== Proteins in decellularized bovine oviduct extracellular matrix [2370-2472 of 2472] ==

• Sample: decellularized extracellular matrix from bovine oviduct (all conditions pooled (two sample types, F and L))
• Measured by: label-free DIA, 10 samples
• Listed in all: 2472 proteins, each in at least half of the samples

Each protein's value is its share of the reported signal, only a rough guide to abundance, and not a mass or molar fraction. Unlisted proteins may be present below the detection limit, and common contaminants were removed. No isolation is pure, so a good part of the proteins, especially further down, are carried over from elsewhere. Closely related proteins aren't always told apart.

• DKC1 (DKC1 protein)	4.5 ppm, detected in 5 of 10
• CFAP57 (Cilia and flagella associated protein 57)	4.5 ppm, detected in 6 of 10
• RAB3GAP1 (Rab3 GTPase-activating protein catalytic subunit)	4.4 ppm, detected in 6 of 10
• PSMD7 (26S proteasome non-ATPase regulatory subunit 7)	4.4 ppm, detected in 5 of 10
• SARDH (Sarcosine dehydrogenase)	4.4 ppm, detected in 6 of 10
• NDRG2 (Protein NDRG2)	4.4 ppm, detected in 5 of 10
• MEMO1 (Protein MEMO1)	4.3 ppm, detected in 5 of 10
• NBAS (NBAS subunit of NRZ tethering complex)	4.3 ppm, detected in 6 of 10
• HSD17B4 (Hydroxysteroid 17-beta dehydrogenase 4)	4.3 ppm, detected in 5 of 10
• RPL37A (Large ribosomal subunit protein eL43)	4.3 ppm, detected in 5 of 10
• NHP2 (H/ACA ribonucleoprotein complex subunit 2)	4.3 ppm, detected in 5 of 10
• PRKAG1 (5'-AMP-activated protein kinase subunit gamma-1)	4.3 ppm, detected in 5 of 10
• DCTN4 (Dynactin subunit 4)	4.2 ppm, detected in 5 of 10
• ARL6 (ADP-ribosylation factor-like protein 6)	4.2 ppm, detected in 5 of 10
• DDX21 (RNA helicase)	4.2 ppm, detected in 5 of 10
• ENPP1 (Ectonucleotide pyrophosphatase/phosphodiesterase 1)	4.2 ppm, detected in 5 of 10
• SNX4 (Sorting nexin-4)	4.2 ppm, detected in 5 of 10
• UNC45A (UNC45A protein)	4.2 ppm, detected in 5 of 10
• EIF4G2 (Eukaryotic translation initiation factor 4 gamma 2)	4.2 ppm, detected in 6 of 10
• STXBP2 (Syntaxin binding protein 2)	4.2 ppm, detected in 6 of 10
• MCM6 (DNA replication licensing factor MCM6)	4.2 ppm, detected in 5 of 10
• SEH1L (Nucleoporin SEH1)	4.2 ppm, detected in 5 of 10
• ANKRD44 (Ankyrin repeat domain 44)	4.2 ppm, detected in 5 of 10
• RPTOR (Regulatory associated protein of MTOR complex 1)	4.2 ppm, detected in 5 of 10
• SIRT5 (NAD-dependent protein deacylase sirtuin-5, mitochondrial)	4.1 ppm, detected in 5 of 10
• PRKAA1 (Acetyl-CoA carboxylase kinase)	4.1 ppm, detected in 5 of 10
• H2BC8 (Histone H2B)	4 ppm, detected in 5 of 10
• USP9X (Ubiquitinyl hydrolase 1)	4 ppm, detected in 7 of 10
• LRCH1 (Leucine rich repeats and calponin homology domain containing 1)	4 ppm, detected in 5 of 10
• CCDC22 (Coiled-coil domain-containing protein 22)	4 ppm, detected in 5 of 10
• DPP7 (DPP7 protein)	3.9 ppm, detected in 5 of 10
• SELENOO (Selenoprotein O)	3.9 ppm, detected in 8 of 10
• PSMD12 (26S proteasome non-ATPase regulatory subunit 12)	3.9 ppm, detected in 5 of 10
• BSPRY (B-box and SPRY domain containing)	3.9 ppm, detected in 6 of 10
• GCAT (2-amino-3-ketobutyrate coenzyme A ligase, mitochondrial)	3.9 ppm, detected in 6 of 10
• RPL35 (Large ribosomal subunit protein uL29)	3.9 ppm, detected in 5 of 10
• CHURC1 (Protein Churchill)	3.8 ppm, detected in 5 of 10
• DNAJC10 (DnaJ homolog subfamily C member 10)	3.8 ppm, detected in 7 of 10
• ENTPD1 (Ectonucleoside triphosphate diphosphohydrolase 1)	3.8 ppm, detected in 5 of 10
• CC2D1A (CC2D1A protein)	3.8 ppm, detected in 5 of 10
• COG6 (Conserved oligomeric Golgi complex subunit 6)	3.8 ppm, detected in 5 of 10
• STK24 (Serine/threonine kinase 24)	3.8 ppm, detected in 5 of 10
• DAD1 (Dolichyl-diphosphooligosaccharide--protein glycosyltransferase subunit DAD1)	3.8 ppm, detected in 5 of 10
• THAP11 (THAP domain-containing protein 11)	3.8 ppm, detected in 5 of 10
• INTS13 (Integrator complex subunit 13)	3.8 ppm, detected in 5 of 10
• RBM15 (RNA binding motif protein 15)	3.7 ppm, detected in 5 of 10
• RNF20 (E3 ubiquitin-protein ligase BRE1A)	3.7 ppm, detected in 5 of 10
• ACAD10 (Acyl-CoA dehydrogenase family, member 10)	3.7 ppm, detected in 6 of 10
• SKAP2 (Src kinase-associated phosphoprotein 2)	3.7 ppm, detected in 5 of 10
• SHC1 (SHC-transforming protein 1)	3.6 ppm, detected in 6 of 10
• PPP1R9B (Protein phosphatase 1 regulatory subunit 9B)	3.5 ppm, detected in 5 of 10
• COPG2 (Coatomer subunit gamma-2)	3.5 ppm, detected in 6 of 10
• PTPRK (Protein-tyrosine-phosphatase)	3.5 ppm, detected in 5 of 10
• PALS2 (Membrane palmitoylated protein 6)	3.4 ppm, detected in 5 of 10
• PSMD3 (26S proteasome non-ATPase regulatory subunit 3)	3.4 ppm, detected in 5 of 10
• VPS11 (Vacuolar protein sorting-associated protein 11 homolog)	3.4 ppm, detected in 5 of 10
• FLII (FLII actin remodeling protein)	3.3 ppm, detected in 5 of 10
• CCDC45 (CCDC45 protein)	3.3 ppm, detected in 5 of 10
• MTARC2 (Mitochondrial amidoxime reducing component 2)	3.3 ppm, detected in 5 of 10
• D2HGDH (D-2-hydroxyglutarate dehydrogenase, mitochondrial)	3.2 ppm, detected in 5 of 10
• ARL1 (ADP-ribosylation factor-like protein 1)	3.2 ppm, detected in 5 of 10
• CSAD (Cysteine sulfinic acid decarboxylase)	3.2 ppm, detected in 5 of 10
• VCPIP1 (Ubiquitinyl hydrolase 1)	3.1 ppm, detected in 6 of 10
• S100A12 (Protein S100-A12)	3.1 ppm, detected in 5 of 10
• PLRG1 (Pleiotropic regulator 1)	3.1 ppm, detected in 5 of 10
• GMPPA (GDP-mannose pyrophosphorylase A)	3.1 ppm, detected in 5 of 10
• NFKBIE (NFKB inhibitor epsilon)	3 ppm, detected in 5 of 10
• RBM10 (RNA binding motif protein 10)	3 ppm, detected in 5 of 10
• IGSF10 (Immunoglobulin superfamily member 10)	3 ppm, detected in 5 of 10
• DKFZp686F02235 (RNA-binding motif protein 47)	2.9 ppm, detected in 5 of 10
• PNKP (Polynucleotide kinase 3'-phosphatase)	2.8 ppm, detected in 5 of 10
• DDRGK1 (DDRGK domain-containing protein 1)	2.8 ppm, detected in 5 of 10
• STBD1 (Starch binding domain 1)	2.8 ppm, detected in 5 of 10
• EHMT2 (Euchromatic histone lysine methyltransferase 2)	2.7 ppm, detected in 5 of 10
• S100A8 (Protein S100-A8)	2.7 ppm, detected in 5 of 10
• PLEKHS1 (Pleckstrin homology domain containing S1)	2.7 ppm, detected in 5 of 10
• LYPLA2 (Lysophospholipase 2)	2.7 ppm, detected in 5 of 10
• ARL6IP5 (PRA1 family protein 3)	2.6 ppm, detected in 5 of 10
• SRSF5 (SFRS5 protein)	2.6 ppm, detected in 5 of 10
• SEC61A2/SEC61A1 (Protein transport protein Sec61 subunit alpha isoform 2)	2.6 ppm, detected in 5 of 10
• BPNT1 (3'(2'),5'-bisphosphate nucleotidase 1)	2.6 ppm, detected in 5 of 10
• CFD (Complement factor D)	2.6 ppm, detected in 5 of 10
• PARD3 (Par-3 family cell polarity regulator)	2.6 ppm, detected in 5 of 10
• EIF2AK2 (Eukaryotic translation initiation factor 2-alpha kinase 2)	2.5 ppm, detected in 6 of 10
• A0A3Q1M0K4 (Histone H2A)	2.5 ppm, detected in 7 of 10
• CARMIL1 (Capping protein regulator and myosin 1 linker 1)	2.4 ppm, detected in 5 of 10
• RBM8A (RNA-binding protein 8A)	2.4 ppm, detected in 5 of 10
• PAK1IP1 (p21-activated protein kinase-interacting protein 1)	2.4 ppm, detected in 5 of 10
• PITPNA (Phosphatidylinositol transfer protein alpha isoform)	2.4 ppm, detected in 7 of 10
• NTN4 (NTN4 protein)	2.4 ppm, detected in 5 of 10
• PALS1 (MAGUK p55 subfamily member 5)	2.3 ppm, detected in 5 of 10
• RNF40 (E3 ubiquitin protein ligase)	2.2 ppm, detected in 5 of 10
• C1QTNF3 (Adiponectin M)	2.1 ppm, detected in 5 of 10
• IPO4 (Importin 4)	2.1 ppm, detected in 5 of 10
• TBCB (Tubulin-folding cofactor B)	1.9 ppm, detected in 5 of 10
• FARP1 (FERM, ARH/RhoGEF and pleckstrin domain protein 1)	1.9 ppm, detected in 5 of 10
• EHBP1L1 (EH domain binding protein 1 like 1)	1.8 ppm, detected in 5 of 10
• VPS18 (Vacuolar protein sorting-associated protein 18 homolog)	1.7 ppm, detected in 5 of 10
• WDR45B (WD repeat domain 45B)	1.7 ppm, detected in 5 of 10
• PPID (Peptidyl-prolyl cis-trans isomerase D)	1.6 ppm, detected in 5 of 10
• ZC3H4 (Zinc finger CCCH-type containing 4)	1.4 ppm, detected in 5 of 10
• HUWE1 (HECT-type E3 ubiquitin transferase)	1.4 ppm, detected in 5 of 10
• SUPT5H (Transcription elongation factor SPT5)	1.4 ppm, detected in 5 of 10